**Choline-phosphate cytidylyltransferase A (Pcyt1a) in Rattus norvegicus**

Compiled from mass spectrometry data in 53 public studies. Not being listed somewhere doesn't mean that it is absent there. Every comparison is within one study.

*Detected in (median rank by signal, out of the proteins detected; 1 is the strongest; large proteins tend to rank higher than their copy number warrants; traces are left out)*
  RCS cells  #580 of 3400 (1 study)
  NR8383 cells  #780 of 6000 (1 study)
  INS-1E cells  #1100 of 10000 (1 study)
  cultured neuronal cells  #1400 of 6300 (1 study)
  cerebellar white matter  #1300 of 4900 (1 study)
  INS-1 cells  #1300 of 5000 (1 study)
  heart  #1300 of 4400 (7 studies, 650 to 2000)
  bone marrow mesenchymal stromal cells  #1700 of 7300 (1 study)
  PC12 cells  #1200 of 3600 (3 studies, 670 to 1700)
  cortical neurons  #1200 of 3300 (2 studies)
  right atrium  #1600 of 5700 (1 study)
  left atrium  #1600 of 5600 (1 study)
  brain  #1600 of 5500 (2 studies, 1200 to 2100)
  lung  #1600 of 5100 (3 studies, 1400 to 1700)
  kidney tubules  #1700 of 5900 (1 study)
  oligodendrocyte precursor cells  #1300 of 3400 (1 study)
  cerebellum molecular layer  #1600 of 5100 (1 study)
  INS-1 832/13 cells  #1300 of 3200 (1 study)
  cardiomyocytes  #1400 of 4000 (3 studies, 1200 to 1500)
  kidney  #1700 of 5100 (5 studies, 950 to 2300)
  testis  #1300 of 2900 (3 studies, 760 to 1700)
  glomerulus  #2000 of 6200 (1 study)
  muscle  #1000 of 1400 (1 study)
  left ventricle  #1900 of 5400 (1 study)
  right ventricle  #1900 of 5300 (1 study)
  skeletal muscle  #1600 of 3400 (1 study)
  trigeminal ganglion  #2000 of 4800 (1 study)
  astrocytes  #1800 of 3700 (1 study)
  primitive heart tube  #2700 of 7100 (1 study)
  cardiac fibroblasts  #1700 of 2800 (1 study)
  spinal cord  #2600 of 6200 (3 studies, 2100 to 3900)
  liver  #1900 of 3100 (6 studies, 980 to 2100)
  hippocampus  #3200 of 8000 (3 studies, 2000 to 3300)
  frontal cortex  #2800 of 5800 (2 studies, 1700 to 3800)
  heart left ventricle  #2200 of 3400 (3 studies, 2000 to 2200)
  atrial cardiomyocytes  #2500 of 4400 (1 study)
  neurointermediate lobe of pituitary  #3600 of 7400 (2 studies, 3200 to 3900)
  submandibular gland  #3100 of 4700 (1 study)
  heart primordium  #4000 of 7200 (1 study)

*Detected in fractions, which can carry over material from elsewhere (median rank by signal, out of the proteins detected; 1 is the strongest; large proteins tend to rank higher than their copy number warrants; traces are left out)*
  INS-1E cells, cytoplasm  #690 of 6800 (1 study)

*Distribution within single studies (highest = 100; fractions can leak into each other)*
  fractions of INS-1E cells: cytoplasm 100, whole 43, nucleus 5, membranes 3

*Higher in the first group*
  membrane-enriched fraction of rat L6 myoblast cell line differentiated into myotubes; 7-day myotubes vs undifferentiated myoblasts: 2-fold (n=3)

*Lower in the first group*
  neonatal rat ventricular myocytes in culture; Tbx18 transduction vs GFP transduction: 1.4-fold (n=5)

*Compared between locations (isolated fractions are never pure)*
  Rattus norvegicus INS-1E cells; cytoplasm vs total lysate: 1.7-fold higher (n=3)
  Rattus norvegicus INS-1E cells; membrane fraction vs total lysate: 15-fold lower (n=3)
  Rattus norvegicus INS-1E cells; nucleus vs total lysate: 9.3-fold lower (n=3)
  Rattus norvegicus; testis vs liver, both fresh frozen: 1.6-fold higher (n=4)

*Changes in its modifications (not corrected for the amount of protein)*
  S347 phosphorylation (P19836): differentiated rat L6 myotubes; hyperosmotic stress vs untreated: 1.7-fold higher (n=3)